# Bacillus subtilis rplO (Large ribosomal subunit protein uL15)

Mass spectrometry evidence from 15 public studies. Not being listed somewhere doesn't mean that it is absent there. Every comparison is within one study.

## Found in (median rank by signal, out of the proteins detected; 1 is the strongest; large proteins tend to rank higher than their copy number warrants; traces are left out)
  cultured cells | rank 79 of 1600 (9 studies, middle half 67 to 260)
  pellicle biofilm | rank 100 of 2500 (1 study)
  spores | rank 330 of 1500 (2 studies, 240 to 420)
  spores and germinating cells | rank 660 of 1500 (1 study)

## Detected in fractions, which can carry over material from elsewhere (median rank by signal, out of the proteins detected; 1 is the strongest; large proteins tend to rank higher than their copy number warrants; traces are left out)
  cultured cells, soluble fraction | rank 99 of 1700 (1 study)
  cultured cells, cytosol | rank 160 of 930 (2 studies, 120 to 210)

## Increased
  ymcA deletion vs wild type, before heat shock [Bacillus subtilis cultures grown in LB medium at 37 °C]: 2.5× (n=3)

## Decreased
  3% ethanol (60 min) vs untreated [Bacillus subtilis PY79 wild-type cells]: 2.2× (n=3)
  3% ethanol (60 min) vs untreated, in stressosome deletion strain [Bacillus subtilis PY79 cells with clean deletion of rsbRA-rsbS and all other stressosome components]: 1.6× (n=3)
  60 min at 54 °C vs before heat shock, ymcA deletion [Bacillus subtilis cultures grown in LB medium at 37 °C]: 1.9× (n=3)
  transition phase vs late exponential phase, wild type [Bacillus subtilis 168 cells grown in LB]: 2× (n=4)